## lipA – Lipoyl synthase, Mycobacterium tuberculosis [P9WK91]

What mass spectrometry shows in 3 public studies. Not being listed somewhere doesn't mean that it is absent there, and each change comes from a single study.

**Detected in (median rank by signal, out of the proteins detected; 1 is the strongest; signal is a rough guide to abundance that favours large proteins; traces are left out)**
• cultured cells  rank 1400 of 2600 (1 study)

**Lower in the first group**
• Mycobacterium tuberculosis H37Rv cultured in Middlebrook 7H9 broth; DETA/NO (20 h) vs untreated: 3x (n=3)
• cell lysate of Mycobacterium tuberculosis clinical isolate S169 cultures; acid stress pH 4.5 vs pH 6.5: 1.6x (n=3)